IRAG2 (Inositol 1,4,5-triphosphate receptor associated 2) in Homo sapiens [Q12912]

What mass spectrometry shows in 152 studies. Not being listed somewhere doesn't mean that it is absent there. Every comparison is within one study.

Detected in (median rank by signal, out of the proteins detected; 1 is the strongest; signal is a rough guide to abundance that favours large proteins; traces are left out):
- monocyte-derived dendritic cells — #110 of 2100 (1 study)
- hTERT RPE-1 cells — #86 of 1300 (1 study)
- SEM cells — #420 of 8100 (1 study)
- CD34+ bone marrow cells — #440 of 4100 (1 study)
- chronic lymphocytic leukemia cells — #450 of 3800 (3 studies, 260 to 560)
- RS4;11 cells — #640 of 5800 (1 study)
- OCI-Ly1 cells — #770 of 7900 (1 study)
- thymus — #580 of 3100 (1 study)
- Burkitt lymphoma tumor — #740 of 4900 (1 study)
- ovarian tumor — #970 of 7300 (1 study)
- AMO-1 cells — #780 of 3900 (2 studies, 690 to 870)
- naive T cells — #930 of 5400 (1 study)
- THP-1 cells (Homo sapiens with Mycobacterium marinum) — #730 of 3100 (1 study)
- JeKo-1 cells — #1200 of 5500 (1 study)
- memory T cells — #1200 of 5500 (1 study)
- Ramos cells — #1100 of 4500 (5 studies, 770 to 1500)
- lymphoblastoid cells — #1000 of 3600 (2 studies, 820 to 1300)
- HPB-ALL cells — #1100 of 3200 (1 study)
- tubulointerstitium — #720 of 1300 (1 study)
- peripheral blood mononuclear cells — #1700 of 6100 (4 studies, 350 to 3100)
- neutrophils — #1200 of 3100 (4 studies, 510 to 1900)
- bone marrow plasma cells — #1500 of 4900 (2 studies, 730 to 2300)
- SD-1 cells — #1700 of 5700 (1 study)
- soleus muscle — #1700 of 5800 (1 study)
- MM.1S cells — #1700 of 5600 (4 studies, 1700 to 2300)
- NB4 cells — #1600 of 4900 (2 studies, 960 to 2300)
- B-ALL cells — #1100 of 1800 (1 study)
- MM6 cells — #2000 of 5900 (1 study)
- THP-1 macrophages (Homo sapiens with Vaccinia virus) — #2300 of 7200 (1 study)
- AML blasts — #2100 of 5800 (2 studies, 1500 to 2600)
- blood neutrophils — #1700 of 3900 (8 studies, middle half 1700 to 1900)
- hCMEC/D3 cells — #1600 of 3200 (1 study)
- CD34+ hematopoietic stem/progenitor cells — #2400 of 7000 (1 study)
- EOL-1 cells — #2200 of 5900 (1 study)
- tonsil — #2000 of 5000 (1 study)
- OPM-2 cells — #2600 of 8100 (1 study)
- intermediate monocytes — #1800 of 4100 (1 study)
- mobilized peripheral blood CD34+ cells — #2600 of 8300 (1 study)
- low-density neutrophils — #1700 of 3200 (1 study)
- platelets — #1800 of 3500 (4 studies, 1100 to 2300)
- ML-2 cells — #2300 of 5800 (1 study)
- ME-1 cells — #2300 of 5800 (1 study)
- OCI-AML5 cells — #2300 of 5900 (1 study)
- monocyte-derived macrophages — #2400 of 6200 (2 studies, 1800 to 3100)
- peripheral blood AML blasts — #2400 of 5500 (1 study)
- skin-derived mast cells — #2000 of 4100 (1 study)
- leukemic stem/progenitor cells — #2800 of 7800 (1 study)
- Mono-Mac-6 cells — #2500 of 6000 (1 study)
- MOLM-13 cells — #2900 of 7600 (2 studies, 1800 to 4000)
- liver — #2900 of 7500 (2 studies, 390 to 5400)
- TEX cells — #2800 of 6800 (1 study)
- PL-21 cells — #2600 of 5700 (1 study)
- THP-1 macrophages — #2500 of 5500 (6 studies, 1800 to 3800)
- high-grade glioma — #2300 of 4600 (1 study)
- HL-60 cells — #2600 of 5500 (2 studies, 2100 to 3000)
- THP-1 cells — #2700 of 6000 (11 studies, middle half 1500 to 3400)
- U937 cells — #3000 of 7300 (1 study)
- melanoma — #3000 of 7300 (1 study)
- LP-1 cells — #3200 of 8100 (1 study)
- RC-K8 cells — #3100 of 7800 (1 study)
- KBM-7 cells — #3200 of 7500 (1 study)
- JJN-3 cells — #3400 of 8400 (1 study)
- PLB-985 cells — #2800 of 5900 (1 study)
- SET-2 cells — #2900 of 5900 (1 study)
- CD4+ T cells — #3300 of 7700 (1 study)
- OCI-AML3 cells — #2700 of 5200 (2 studies, 2000 to 3500)
- SUP-T1 cells — #2100 of 3100 (1 study)
- peripheral blood leukemia cells — #2900 of 5600 (3 studies, 2600 to 2900)
- monocytes — #2400 of 3900 (1 study)
- Kasumi-1 cells — #2800 of 5200 (2 studies, 2600 to 3000)
- KG-1 cells — #3100 of 6000 (1 study)
- acute myeloid leukemia cells — #2600 of 4300 (1 study)
- MV4-11 cells — #3400 of 6700 (5 studies, 2100 to 4600)
- KG-1a cells — #3200 of 6000 (1 study)
- lung tumor — #3400 of 6600 (2 studies, 3100 to 3800)
- UT-7 cells — #3200 of 5900 (1 study)
- OCI-AML2 cells — #3100 of 5200 (2 studies, 1900 to 4200)
- HMy2.C1R cells — #3700 of 7700 (1 study)
- GAMG cells — #3400 of 6600 (1 study)
- AML cells — #3400 of 6300 (2 studies, 2300 to 4500)
- SIG-M5 cells — #3400 of 5800 (1 study)
- K562 cells — #3900 of 7900 (2 studies, 3700 to 4200)
- MOLT-4 cells — #3500 of 6100 (1 study)
- SKM-1 cells — #3500 of 6000 (1 study)
- Huh7 cells — #4200 of 8200 (5 studies, 860 to 5400)
- exocrine pancreas — #3800 of 6700 (1 study)
- RPMI-8226 cells — #3700 of 6200 (2 studies, 3300 to 4100)
- HEL92.1.7 cells — #3700 of 5800 (1 study)
- mesenchymal stem cells — #4200 of 7500 (1 study)
- Huh7 cells (Homo sapiens with MERS coronavirus) — #4000 of 6900 (1 study)
- kidney — #3900 of 6400 (1 study)
- microglia — #4200 of 7200 (1 study)
- Jurkat cells — #4700 of 7700 (5 studies, 2500 to 5900)
- lung — #5300 of 9800 (2 studies, 4600 to 6100)
- kidney tubulointerstitium — #4600 of 6800 (1 study)
- PC-3 cells — #5400 of 9000 (1 study)
- iPSC-derived macrophages — #6000 of 9100 (1 study)
- head and neck squamous cell carcinoma tumor — #6100 of 9200 (1 study)
- HCT116 cells — #7300 of 11000 (1 study)

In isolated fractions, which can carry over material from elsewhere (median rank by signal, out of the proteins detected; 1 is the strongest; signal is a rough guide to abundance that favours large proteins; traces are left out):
- activated naive B cells, membranes — #6 of 290 (1 study)
- SUM159PT cells, lipid droplets — #24 of 620 (1 study)
- THP-1 macrophages, lipid droplets — #87 of 1600 (1 study)
- RS4;11 cells, cell surface — #140 of 2600 (1 study)
- TOM-1 cells, cell surface — #140 of 2300 (1 study)
- BV-173 cells, cell surface — #230 of 2500 (1 study)
- SEM cells, cell surface — #240 of 2400 (1 study)
- BLaER1 cells, chromatin — #350 of 4800 (1 study)
- P493-6 cells, membranes — #280 of 2700 (1 study)
- SU-DHL-5 cells, chromatin — #400 of 3400 (1 study)
- AMO-1 cells, cell surface — #340 of 2400 (2 studies, 100 to 570)
- SUP-B15 cells, cell surface — #400 of 2300 (1 study)
- BEL-1 cells, cell surface — #450 of 2300 (1 study)
- KBM-7 cells, chromatin — #620 of 3200 (1 study)
- myeloma plasma cells, cell surface — #490 of 2000 (1 study)

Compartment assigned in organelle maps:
- endoplasmic reticulum — THP-1 cells

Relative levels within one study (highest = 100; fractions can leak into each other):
- haematopoietic and lymphoid cancer cell lines 100, pancreas cancer cell lines 19, stomach cancer cell lines 16, liver cancer cell lines 13, down to soft tissue cancer cell lines 5
- TOM-1 cells cell surface 100, RS4;11 cells cell surface 72, BV-173 cells cell surface 33, SEM cells cell surface 32, down to EBV B lymphoblastoid cells cell surface 3
- RS4;11 cells 100, SD-1 cells 28, MOLM-13 cells 27, MM6 cells 21, down to U-937 cells 3
- HEK293T cells 100, SK-N-AS cells 76, Jurkat cells 73, CAL-33 cells 41
- NOMO-1 cells 100, MOLM-16 cells 64, K562 cells 34

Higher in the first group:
- orthochromatic stage vs polychromatophilic stage, in FACS-sorted erythroid cells from in vitro differentiation of human CD34+ hematopoietic stem and progenitor cells: 5-fold (n=4)
- day 13 of differentiation vs day 0 iPSCs, in human Ff-I01 iPSCs differentiated into hepatocyte-like cells in 2D culture: 5.9-fold (n=3)
- day 17 of differentiation vs day 0 iPSCs, in human Ff-I01 iPSCs differentiated into hepatocyte-like cells in 2D culture: 21-fold (n=2)
- day 21 of differentiation vs day 0 iPSCs, in human Ff-I01 iPSCs differentiated into hepatocyte-like cells in 2D culture: 17-fold (n=3)
- EZH2 inhibitor vs DMSO, in human OCI-Ly8 diffuse large B cell lymphoma cells: 1.8-fold (n=4)
- DOT1L inhibitor plus EZH2 inhibitor vs DMSO, in human OCI-Ly8 diffuse large B cell lymphoma cells: 1.9-fold (n=4)
- DON vs untreated, in human U937 promonocytic cells: 1.3-fold (n=3)
- DON plus prostratin vs untreated, in human U937 promonocytic cells: 1.4-fold (n=3)
- reconditioning with whole blood vs decellularized, in tissue-engineered human veins: 1.9-fold (n=15)

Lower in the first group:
- EBV infection (4 days) vs uninfected, in primary B cells isolated from human peripheral blood and cultured: 1.8-fold (n=3)
- EBV infection (7 days) vs uninfected, in primary B cells isolated from human peripheral blood and cultured: 1.4-fold (n=3)
- 24 h after induction vs uninduced, both DMSO vehicle, in chromatin fraction of human BLaER1 cells: 2.7-fold (n=3)
- 48 h after BCR stimulation vs before stimulation, in primary chronic lymphocytic leukemia B cells from peripheral blood of patients, cultured ex vivo: 1.9-fold (n=6)
- colorectal cancer vs adenoma, in colorectal carcinoma tissue vs colorectal adenoma tissue: 3.5-fold (n=30)
- TGFB1 (10 ng/mL, 48 h) vs untreated, in human HCCLM3 hepatocellular carcinoma cells: 5.2-fold (n=3)
- CTL019 CAR-T cells (3 days) vs no CAR-T cells, non-targeting control, in human JeKo-1 mantle cell lymphoma cells with CRISPR activation: 1.6-fold (n=3)
- imatinib-resistant ImR vs parental K562, both drug-free, in human K562 chronic myeloid leukemia cells and their imatinib-resistant derivative ImR: 1.6-fold (n=4)
- classical Hodgkin lymphoma cells vs germinal centre B cells, in laser-microdissected cells from FFPE lymph node tissue of a patient with composite lymphoma: 2.6-fold (n=4, technical repeats)
- classical Hodgkin lymphoma cells vs small lymphocytic lymphoma cells, in laser-microdissected cells from FFPE lymph node tissue of a patient with composite lymphoma: 2.6-fold (n=4, technical repeats)
- CTCF degradation by IAA (48 h) vs untreated, in human SEM B-cell acute lymphoblastic leukemia cells carrying an auxin-inducible degron on CTCF: 1.5-fold (n=3)
- Semliki Forest virus infection vs mock, in human THP-1 cells: 2.1-fold (n=4)
- PMA-differentiated M0 macrophages vs undifferentiated THP-1 monocytes, in PMA-differentiated human THP-1 macrophages vs human THP-1 cells: 2.3-fold (n=3)

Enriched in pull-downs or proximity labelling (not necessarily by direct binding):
- IRE1α-TurboID vs V5-TurboID control, both with DMSO, in streptavidin pull-downs of biotinylated proteins from human HMC-1.2 mast cell leukemia cells expressing IRE1α-TurboID vs streptavidin pull-downs of biotinylated proteins from human HMC-1.2 mast cell leukemia cells expressing V5-TurboID: 11-fold (n=3)
- IRE1α-TurboID vs V5-TurboID control, both with tunicamycin, in streptavidin pull-downs of biotinylated proteins from human HMC-1.2 mast cell leukemia cells expressing IRE1α-TurboID vs streptavidin pull-downs of biotinylated proteins from human HMC-1.2 mast cell leukemia cells expressing V5-TurboID: 5.2-fold (n=3)
- IRE1β-TurboID vs V5-TurboID control, both with DMSO, in streptavidin pull-downs of biotinylated proteins from human HMC-1.2 mast cell leukemia cells expressing IRE1β-TurboID vs streptavidin pull-downs of biotinylated proteins from human HMC-1.2 mast cell leukemia cells expressing V5-TurboID: 7.4-fold (n=3)
- IRE1β-TurboID vs V5-TurboID control, both with tunicamycin, in streptavidin pull-downs of biotinylated proteins from human HMC-1.2 mast cell leukemia cells expressing IRE1β-TurboID vs streptavidin pull-downs of biotinylated proteins from human HMC-1.2 mast cell leukemia cells expressing V5-TurboID: 4.1-fold (n=3)
- APH1A-miniTurbo pull-down vs GFP-miniTurbo, both DMSO, in streptavidin pull-downs of miniTurbo proximity labelling in human KBM7 cells: 2.3-fold (n=3)
- BirA-KINDLIN3 vs wild type, both with biotin, in streptavidin pull-downs from human NB4 promyelocytic leukemia cells differentiated with ATRA for 7 days: 4-fold (n=3)

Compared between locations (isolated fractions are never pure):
- cultured fibroblasts vs cultured keratinocytes, in Homo sapiens: quantified only in keratinocytes (n=5)
- HepG2 cells vs PH5CH hepatocytes, in Homo sapiens: 260-fold higher (n=3)
- RS4;11 B-ALL cells vs EBV B lymphoblastoid cells, in Homo sapiens cell surface: 25-fold higher (n=3)

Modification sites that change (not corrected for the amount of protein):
- S131 phosphorylation (Q12912): activation for 15 min vs unstimulated, in human Jurkat T cells: 1.7-fold lower (n=3)
- S131 phosphorylation (Q12912): activation for 6 h vs unstimulated, in human Jurkat T cells: 2.4-fold lower (n=3)
- S131 phosphorylation (Q12912): activation for 18 h vs unstimulated, in human Jurkat T cells: 2-fold lower (n=3)
- S140 phosphorylation (Q12912): 30 min anti-IgM stimulation vs unstimulated, both with DMSO solvent, in human BL-2 Burkitt lymphoma cells: 1.4-fold higher (n=2)
- S140 phosphorylation (Q12912): CRP-XL (10 µg/ml, 5 min) vs resting, in washed blood platelets from healthy adult volunteers: 1.3-fold lower (n=5)
- S363 phosphorylation (Q12912): z-VAD-FMK added to carfilzomib vs carfilzomib alone, in human MM.1S multiple myeloma cells: 1.9-fold higher (n=3)
- S459 phosphorylation (Q12912): lipid-tethered Siglec-9 glycopolypeptide vs vehicle, both with LPS for 5 min, in CMAS knockout THP-1 macrophages stimulated with LPS: 1.6-fold higher (n=3)
- S84 phosphorylation (Q12912): 30 min anti-IgM stimulation vs unstimulated, both with DMSO solvent, in human BL-2 Burkitt lymphoma cells: 1.8-fold higher (n=2)
- T139 phosphorylation (Q12912): 30 min anti-IgM stimulation vs unstimulated, both with DMSO solvent, in human BL-2 Burkitt lymphoma cells: 1.4-fold higher (n=2)
- T375 phosphorylation (Q12912): prostaglandin E2 vs untreated, in human primary CD8+ T cells: 2.5-fold higher (n=5)
- T375 phosphorylation (Q12912): z-VAD-FMK added to carfilzomib vs carfilzomib alone, in human MM.1S multiple myeloma cells: 2.4-fold higher (n=3)
- Y426 tyrosine phosphorylation (Q12912): CSK inhibitor (120 min) vs DMSO, in human HBL1 B-cell lymphoma cells: 2.7-fold lower (n=3)